**YER152C Uncharacterized protein YER152C in Saccharomyces cerevisiae**

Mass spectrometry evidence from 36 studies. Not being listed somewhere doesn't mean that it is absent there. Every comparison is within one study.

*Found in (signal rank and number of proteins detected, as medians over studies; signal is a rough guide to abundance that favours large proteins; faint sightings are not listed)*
• cultured cells  #2100 of 3800 (33 studies, middle half 1800 to 2300)

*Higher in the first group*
• tunicamycin (4 h) vs untreated [wild-type Saccharomyces cerevisiae cells grown in SCD medium]: 1.8× (n=4)
• ups1Δ vs wild type [Saccharomyces cerevisiae cells grown in synthetic complete glucose medium]: 1.5× (n=4)
• Zeocin vs untreated, in wild-type cells [chromatin fraction of alpha-factor G1-arrested Saccharomyces cerevisiae cells]: 1.4× (n=3)
• 37 °C for 60 min vs 25 °C, Hsf1-depleted Msn2/4-deleted cells [Saccharomyces cerevisiae cells]: quantified only in Mutant pellet 37C (n=3)

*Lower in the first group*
• NatB catalytic subunit (naa20) knockout vs wild type, both in synthetic complete medium at 30 °C [BY4741 yeast cells]: 1.9× (n=4)